== Escherichia coli Uncharacterized protein YhhM (yhhM) ==

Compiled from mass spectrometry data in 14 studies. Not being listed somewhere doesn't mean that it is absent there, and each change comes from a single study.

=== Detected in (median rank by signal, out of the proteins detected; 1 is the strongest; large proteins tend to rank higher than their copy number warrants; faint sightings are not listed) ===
- cultured cells	rank 1200 of 2200 (8 studies, middle half 900 to 1400)
- cultured cells (Escherichia coli with Escherichia virus T7)	rank 1900 of 2700 (1 study)

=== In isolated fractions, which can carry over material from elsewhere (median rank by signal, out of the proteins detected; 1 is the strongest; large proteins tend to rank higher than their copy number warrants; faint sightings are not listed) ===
- cultured cells, outer membrane	rank 60 of 400 (1 study)
- cultured cells, membrane vesicles, gradient fraction 4	rank 360 of 2000 (1 study)
- cultured cells, membrane vesicles, gradient fraction 3	rank 380 of 1600 (1 study)
- cultured cells, membrane vesicles, gradient fraction 5	rank 430 of 2000 (1 study)
- cultured cells, membrane vesicles, gradient fraction 6	rank 480 of 2000 (1 study)
- cultured cells, membranes	rank 550 of 2000 (1 study)
- cultured cells, membrane vesicles, gradient fraction 7	rank 580 of 2000 (1 study)

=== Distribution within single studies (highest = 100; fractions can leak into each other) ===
- fractions of cultured cells: membrane vesicles, gradient fraction 4 100, membrane vesicles, gradient fraction 3 84, membrane vesicles, gradient fraction 5 78, membrane vesicles, gradient fraction 6 64, down to membrane vesicles 30

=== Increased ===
- editing-deficient IleRS vs wild-type IleRS, both with clpB deletion and valine added [Escherichia coli K-12 cells]: 1.7x (n=4)
- valine added vs no addition, editing-deficient IleRS with clpB deletion [Escherichia coli K-12 cells]: 1.7x (n=4)
- valine added vs no addition, editing-deficient IleRS [Escherichia coli K-12 cells]: 1.7x (n=4)
- stationary phase (22 h) vs exponential phase (3 h) [Escherichia coli BLR(DE3) cells grown in Luria Bertani broth]: 5.7x (n=5)

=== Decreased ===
- 5x rnpA49 amplification vs rnpA49 parent, both at 40 C [Escherichia coli K-12 MG1655 cultures]: 1.3x (n=2)